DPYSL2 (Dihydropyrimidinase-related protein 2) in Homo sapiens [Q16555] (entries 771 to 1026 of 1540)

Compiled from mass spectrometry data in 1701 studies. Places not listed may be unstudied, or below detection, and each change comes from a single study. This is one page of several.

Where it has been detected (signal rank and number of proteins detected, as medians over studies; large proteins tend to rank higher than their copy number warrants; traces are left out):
  CD3+ T cells  #870 of 3100 (1 study)
  HGEK-16 gingival keratinocytes (Homo sapiens with Aggregatibacter actinomycetemcomitans)  #900 of 3300 (1 study)
  MDA-MB-436 cells  #640 of 1600 (1 study)
  PLB-985 cells  #1200 of 5900 (1 study)
  MCF-7 cells  #1000 of 4200 (32 studies, middle half 860 to 1400)
  HEL cells  #1200 of 5500 (1 study)
  H4 neuroglioma cells  #940 of 3500 (1 study)
  ABC-1 cells  #930 of 3300 (1 study)
  MCF7 and T47D cells  #1400 of 7400 (1 study)
  HK-2 cells  #1100 of 4600 (2 studies, 150 to 2000)
  HD-MB03 cells  #1100 of 4300 (2 studies, 1000 to 1100)
  SaOS-2 cells  #1400 of 7000 (1 study)
  epithelial cells  #870 of 2900 (1 study)
  hematopoietic stem cells  #960 of 3500 (1 study)
  naive T cells  #1200 of 5400 (1 study)
  2-cell embryo  #1300 of 6100 (1 study)
  OVSAHO cells  #1200 of 5000 (1 study)
  OSU-CLL cells  #480 of 840 (1 study)
  MNT-1 cells  #1300 of 5800 (2 studies, 580 to 1900)
  type 2 skeletal muscle fibers  #720 of 1900 (1 study)
  Huh7 cells (Homo sapiens with Severe acute respiratory syndrome coronavirus 2)  #1300 of 5900 (2 studies, 690 to 1900)
  skin organoid epidermis  #1400 of 7100 (1 study)
  HK-2 cells (Homo sapiens with Severe acute respiratory syndrome coronavirus 2)  #1100 of 4300 (1 study)
  293T cells (Homo sapiens with Severe acute respiratory syndrome coronavirus 2)  #1500 of 7600 (1 study)
  induced regulatory T cells  #1000 of 3500 (1 study)
  gingiva  #640 of 1400 (1 study)
  granulosa cells  #1100 of 4000 (4 studies, 860 to 1400)
  type 1 skeletal muscle fibers  #740 of 1900 (1 study)
  skeletal muscle fibers  #820 of 2300 (4 studies, 610 to 1400)
  SCC61 cells  #990 of 3300 (1 study)
  SiHa cells  #670 of 1400 (1 study)
  activated CD4+ T cells  #1000 of 3400 (1 study)
  ileal surface epithelium  #580 of 1100 (1 study)
  skeletal muscle  #830 of 2200 (15 studies, middle half 610 to 940)
  H1944 cells  #920 of 2700 (1 study)
  H1975 cells  #980 of 3000 (1 study)
  786-O cells  #780 of 1900 (2 studies, 500 to 1100)
  HEK293T cells (Homo sapiens with Human immunodeficiency virus 1)  #510 of 800 (1 study)
  vertebral bone marrow  #500 of 760 (1 study)
  C1R cells  #860 of 2200 (1 study)
  HBLAK cells  #900 of 2400 (1 study)
  ES-2 cells  #1300 of 4800 (1 study)
  OVCAR-8 cells  #1400 of 6000 (3 studies, 420 to 1800)
  CaOV3 cells  #1300 of 5000 (1 study)
  QH cells  #1100 of 3500 (1 study)
  PC-3 and PC-3M cells  #960 of 2600 (1 study)
  HEK293T cells (Homo sapiens with Human immunodeficiency virus 2)  #530 of 810 (1 study)
  293T cells  #1400 of 5400 (2 studies, 1300 to 1500)
  hepatocyte spheroids  #1100 of 3200 (3 studies, 740 to 1200)
  NP/inner annulus fibrosus  #600 of 990 (1 study)
  Huh1 cells  #1500 of 5900 (2 studies, 710 to 2200)
  acute myeloid leukemia cells  #1200 of 4300 (1 study)
  naive B cells  #1100 of 3300 (2 studies, 900 to 1300)
  fibroblasts (Homo sapiens with Human betaherpesvirus 5)  #1600 of 6900 (1 study)
  prostate tumor orthograft (Homo sapiens with Mus musculus)  #1100 of 3000 (1 study)
  OV231 cells  #1700 of 7200 (1 study)
  HMy2.C1R cells  #1800 of 7700 (1 study)
  H1688 cells  #930 of 2200 (1 study)
  sweat  #610 of 940 (1 study)
  epidermal keratinocytes  #1100 of 2900 (3 studies, 340 to 1300)
  surgical drain fluid  #830 of 1700 (1 study)
  NB4 cells  #1400 of 4900 (2 studies, 1300 to 1500)
  skin dermal-epidermal junction  #630 of 920 (1 study)
  chorionic villi  #810 of 1500 (1 study)
  LN-18 cells  #1000 of 2300 (1 study)
  epidermis  #1000 of 2200 (2 studies, 980 to 1000)
  proximal tubular epithelial cells  #1700 of 6400 (1 study)
  IGROV1 cells  #1600 of 5200 (1 study)
  RMG-1 cells  #1100 of 2500 (1 study)
  maternal-fetal contact region  #780 of 1200 (1 study)
  sputum  #1100 of 2200 (2 studies, 1000 to 1100)
  embryo  #780 of 1200 (1 study)
  T47D cells  #1400 of 3800 (7 studies, 630 to 4000)
  Patu-T cells  #1200 of 2800 (1 study)
  K029A cells  #1900 of 6600 (1 study)
  nasal epithelium ALI culture  #1500 of 4300 (1 study)
  blood  #1400 of 3400 (1 study)
  GP2d cells  #1800 of 6200 (1 study)
  MDA-MB-415 cells  #1500 of 4000 (1 study)
  primary hepatocytes  #1700 of 4900 (3 studies, 810 to 3800)
  stratum corneum  #1400 of 3500 (1 study)
  nasal epithelium ALI culture (Homo sapiens with Severe acute respiratory syndrome coronavirus 2)  #1600 of 4300 (1 study)
  LNCaP cells  #1800 of 6000 (7 studies, 760 to 2700)
  MKN45 cells  #1200 of 2400 (1 study)
  MEG-01 cells  #2100 of 7300 (2 studies, 1900 to 2300)
  amniotic fluid cells  #1000 of 1800 (3 studies, 890 to 1400)
  tear fluid  #1200 of 2100 (2 studies, 1100 to 1200)
  urine  #1200 of 2300 (1 study)
  ACH-3P cells  #1300 of 2600 (1 study)
  NCI-H292 cells  #2000 of 6000 (1 study)
  HCT-15 cells  #2000 of 5900 (2 studies, 460 to 3500)
  N/TERT-1 keratinocytes  #2200 of 6900 (1 study)
  RT-112 cells  #1300 of 2600 (2 studies, 1300 to 1400)
  SU.86.86 cells  #2400 of 7900 (1 study)
  OE33 cells  #2000 of 5500 (1 study)
  SQ20B cells  #1500 of 3200 (1 study)
  Huh-7 Lunet cells  #1400 of 2700 (1 study)
  SF188 cells  #1400 of 2800 (1 study)
  bone marrow reticulocytes  #1100 of 1700 (1 study)
  OMM2.3 cells  #1600 of 3300 (1 study)
  HCC1937 cells  #1800 of 4100 (1 study)
  PEO1 cells  #2300 of 6300 (1 study)
  OVCAR-3 cells  #2700 of 8700 (2 studies, 1800 to 3600)
  low-density neutrophils  #1700 of 3200 (1 study)
  peripheral blood leukocytes  #1900 of 4100 (1 study)
  VM-Cub-1 cells  #1400 of 2400 (1 study)
  JSQ-3 cells  #1700 of 3300 (1 study)
  A431/CCKBR cells  #1800 of 3500 (1 study)
  blastocyst  #2300 of 5800 (1 study)
  KURAMOCHI cells  #2200 of 5100 (1 study)
  Expi293F cells  #1800 of 3400 (1 study)
  esophageal epithelium  #1500 of 2500 (1 study)
  A431 cells  #2800 of 7900 (3 studies, 1800 to 3100)
  SCaBER cells  #2300 of 5400 (1 study)
  BT-474 cells  #2400 of 5800 (4 studies, 600 to 3500)
  HEK293T cells (Homo sapiens with Severe acute respiratory syndrome coronavirus 2)  #2400 of 5200 (1 study)
  mammary xenograft tumor (Homo sapiens with Mus musculus)  #3000 of 8100 (1 study)
  pancreatic ductal adenocarcinoma xenograft (Homo sapiens with Mus musculus)  #1800 of 2800 (1 study)
  jejunal enterocytes  #2900 of 6200 (1 study)
  H460 cells  #2500 of 4800 (2 studies, 640 to 4400)
  hepatocytes  #2400 of 4100 (7 studies, 950 to 3600)
  UT-7 cells  #2900 of 5900 (1 study)
  Flp-In T-REx 293 cells  #3400 of 8300 (1 study)
  K562 cells  #3100 of 6900 (14 studies, middle half 2600 to 3900)
  KG-1 cells  #3000 of 6000 (1 study)
  BT-20 cells  #3200 of 6000 (2 studies, 2200 to 4200)
  sperm  #2900 of 5000 (3 studies, 2500 to 3700)
  A1847 cells  #3000 of 4400 (1 study)
  cervical squamous cell carcinoma cells  #4400 of 6300 (1 study)

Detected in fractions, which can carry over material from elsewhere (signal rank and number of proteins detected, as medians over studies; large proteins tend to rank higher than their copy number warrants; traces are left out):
  caudate nucleus, extracellular vesicles  #1 of 840 (1 study)
  Brodmann area 39 cortex, sarkosyl-insoluble fraction  #2 of 1200 (1 study)
  white matter, extracellular vesicles  #4 of 3500 (1 study)
  prefrontal cortex, extracellular vesicles  #2 of 820 (1 study)
  frontal cortex, aggregate-depleted supernatant  #4 of 1500 (1 study)
  brain, total lysate  #4 of 1100 (1 study)
  cingulate gyrus, sarkosyl-insoluble fraction  #5 of 1100 (1 study)
  angular gyrus, sarkosyl-insoluble fraction  #14 of 7500 (1 study)
  fetal cortex cerebroids, cellular CHAPS-soluble fraction  #9 of 2700 (1 study)
  angular gyrus, Sarkosyl-soluble fraction  #12 of 4000 (1 study)
  brain, extracellular vesicles  #11 of 2400 (2 studies, 3 to 19)
  prefrontal cortex, large extracellular vesicles  #8 of 1100 (1 study)
  spinal cord, synaptoneurosomes  #19 of 5500 (1 study)
  cerebral cortex, synaptoneurosomes  #19 of 5400 (1 study)
  frontal cortex, high-speed pellet  #9 of 1100 (1 study)
  retina, lysis buffer extract  #22 of 4400 (1 study)
  hippocampus, lysis buffer extract  #22 of 4300 (1 study)
  brain, sarkosyl-insoluble fraction  #20 of 2500 (1 study)
  cerebral cortex, synaptosomes  #12 of 840 (1 study)
  fetal cortex cerebroids, soluble ECM fraction  #23 of 2800 (1 study)
  hippocampus, extracellular vesicles  #13 of 870 (1 study)
  substantia nigra pars compacta, neuromelanin granules  #16 of 1200 (1 study)
  iPSC-derived motor neurons, synaptosomes  #29 of 3300 (1 study)
  frontal cortex, sarkosyl-insoluble fraction  #21 of 1400 (2 studies, 16 to 26)
  iPSC-derived cortical neurons, insoluble fraction  #32 of 3200 (1 study)
  brain white matter, myelin  #38 of 4600 (1 study)
  cerebral cortex, sarkosyl-insoluble fraction  #27 of 1800 (1 study)
  fetal cortex cerebroids, insoluble extracellular matrix fraction  #34 of 2500 (1 study)
  retina, RIPA buffer extract  #46 of 4600 (1 study)
  spinal cord, insoluble fraction  #18 of 690 (1 study)
  brain, extracellular matrix  #31 of 1200 (1 study)
  hippocampus, RIPA buffer extract  #58 of 4200 (1 study)
  brain microvessels, microvessels  #38 of 1600 (1 study)
  fibroblasts, cytosol  #74 of 6100 (1 study)
  LS1034 cells, culture medium  #76 of 5700 (1 study)
  fibroblasts, cytosol (Homo sapiens with Murine respirovirus)  #79 of 5900 (1 study)
  neuroblastoma xenograft, plasma membrane  #67 of 4300 (1 study)
  spinal microtissues, culture medium  #31 of 830 (1 study)
  retina, extracellular vesicles  #39 of 1300 (1 study)
  cerebral cortex, insoluble fraction  #38 of 1200 (1 study)
  U-87 MG cells, extracellular vesicles  #16 of 210 (1 study)
  aortic valve, extracellular vesicles  #33 of 900 (1 study)
  parietal cortex, extracellular matrix  #27 of 590 (1 study)
  MT-2 cells, culture medium (Homo sapiens with human T-lymphotropic virus 1)  #32 of 830 (1 study)
  cerebral cortex, microvessels  #89 of 6100 (1 study)
  middle frontal gyrus, membranes  #47 of 1700 (1 study)
  engineered vascular tissue, soluble extract  #100 of 8100 (1 study)
  engineered vascular tissue, ECM-enriched extract (guanidine)  #100 of 7800 (1 study)
  prefrontal cortex, extracellular matrix  #22 of 350 (1 study)
  kidney organoids, cellular fraction  #77 of 4100 (1 study)
  cerebral organoids, extracellular vesicles  #45 of 1300 (1 study)
  SH-SY5Y cells, mitochondria  #69 of 3000 (1 study)
  prefrontal cortex, small extracellular vesicles  #32 of 510 (1 study)
  foreskin fibroblasts, cytoplasm  #110 of 5900 (1 study)
  substantia nigra, synaptosomes  #49 of 1100 (1 study)
  MHCC97L cells, extracellular vesicles  #60 of 1500 (1 study)
  vascular smooth muscle cells, extracellular vesicles  #98 of 3900 (1 study)
  HCA2 fibroblasts, cytosol  #28 of 300 (1 study)
  iPSC-derived astrocytes, culture medium  #91 of 3100 (1 study)
  NCI-H2081 cells, culture medium  #62 of 1400 (1 study)
  MHCCLM3 cells, extracellular vesicles  #66 of 1500 (1 study)
  iPSC-derived astrocytes, extracellular vesicles  #100 of 3600 (1 study)
  SUIT-2 cells, culture medium  #77 of 1900 (1 study)
  brain tumor, extracellular matrix  #33 of 340 (1 study)
  MDA-MB-231 cells, sheddome supernatant  #82 of 2100 (1 study)
  substantia nigra, neuromelanin granules  #77 of 1800 (1 study)
  glioblastoma CUSA fluid, <10 kDa fraction  #14 of 57 (1 study)
  cancer-associated myofibroblasts, culture medium  #61 of 1000 (1 study)
  neuroblastoma tumoroids, culture medium  #67 of 1200 (1 study)
  MIHA cells, extracellular vesicles  #82 of 1800 (1 study)
  left ventricle, extracellular matrix  #27 of 190 (1 study)
  Ewing sarcoma xenograft tumors, plasma membrane (Homo sapiens with Mus musculus)  #86 of 1800 (1 study)
  iPSC-derived astrocytes, extracellular vesicles (Homo sapiens with JC polyomavirus)  #120 of 3600 (1 study)
  frontal cortex, extracellular matrix  #61 of 900 (1 study)
  breast adipose tissue, extracellular vesicles  #100 of 2300 (1 study)
  pancreatic stellate cells, culture medium  #100 of 2100 (1 study)
  cerebellum, extracellular matrix  #44 of 390 (1 study)
  virions (Human betaherpesvirus 5 with Homo sapiens)  #110 of 2300 (2 studies, 39 to 180)
  MOLM-14 cells, extracellular vesicles  #120 of 2800 (1 study)
  skin, cellular extract  #92 of 1500 (1 study)
  subventricular zone, extracellular matrix  #67 of 700 (1 study)
  hippocampus, extracellular matrix  #57 of 500 (1 study)
  HepaRG cells, culture medium  #65 of 640 (1 study)
  N/TERT keratinocytes, culture medium  #71 of 740 (1 study)
  tumoroids, culture medium  #73 of 760 (1 study)
  kidney organoids, extracellular matrix  #160 of 3500 (1 study)
  HEK293T cells, gel filtration complex fractions  #110 of 1500 (1 study)
  NBL-S cells, plasma membrane  #190 of 4800 (1 study)
  MDA-MB-231 cells, cytosol  #180 of 4200 (1 study)
  SiHa cells, cytoplasm  #130 of 2200 (1 study)
  HPDE6-C7 cells, cell-derived extracellular matrix  #70 of 570 (1 study)
  dermis, salt-extractable matrix  #76 of 640 (1 study)
  aorta, anion exchange late peak  #100 of 1200 (1 study)
  adipocytes, culture medium  #120 of 1600 (1 study)
  brain microvascular endothelial cells, extracellular vesicles  #150 of 2200 (2 studies, 130 to 160)
  trophectoderm stem cells, extracellular vesicles  #160 of 2300 (1 study)
  Jurkat cells, extracellular vesicles  #200 of 3100 (2 studies, 150 to 240)
  AC16 cells, extracellular vesicles  #160 of 2000 (1 study)
  aorta, whole extract  #120 of 1200 (1 study)
  lung, soluble fraction  #180 of 2300 (1 study)
  amniotic epithelial cells, culture medium  #120 of 890 (1 study)
  aorta, heparin cation exchange peak  #170 of 1900 (1 study)
  ASC52telo cells, extracellular vesicles  #240 of 3700 (1 study)
  HAP1 cells, nucleus  #200 of 2400 (1 study)
  MDA-MB-231 cells, culture medium  #200 of 2300 (4 studies, 150 to 520)
  BEAS-2B cells, cytoplasm  #260 of 3800 (1 study)
  KE-37 cells, centrosomes  #230 of 3000 (1 study)
  Man-13 embryonic stem cells, culture medium  #200 of 2300 (1 study)
  aorta, anion exchange early peak  #140 of 1200 (1 study)
  A549 cells, culture medium  #220 of 2900 (2 studies, 220 to 230)
  MDA-MB-468 cells, culture medium  #210 of 2400 (1 study)
  NGP cells, plasma membrane  #320 of 5500 (1 study)
  MDA-MB-231 cells, membranes  #290 of 4300 (1 study)
  cerebrospinal fluid, extracellular vesicles  #97 of 470 (1 study)
  pancreatic cancer cells, culture medium  #170 of 1300 (1 study)
  amniotic mesenchymal stem cells, culture medium  #150 of 970 (1 study)
  A549 cells, cytosol (Homo sapiens with Influenza A virus)  #73 of 240 (1 study)
  IMR-5 cells, plasma membrane  #320 of 4500 (1 study)
  NB-EBC1 cells, plasma membrane  #340 of 5000 (1 study)
  BLaER1 cells, chromatin  #340 of 4800 (1 study)
  aortic valve, core matrisome extract  #130 of 740 (1 study)
  HPDE cells, culture medium  #220 of 2000 (1 study)
  Jurkat cells, SMA-resistant membranes  #200 of 1500 (1 study)
  IMR-90 cells, soluble fraction  #430 of 7100 (1 study)
  lung, insoluble fraction  #190 of 1400 (1 study)
  DiFi cells, supermeres  #170 of 1100 (2 studies, 110 to 230)
  SH-SY5Y cells, plasma membrane  #350 of 4600 (1 study)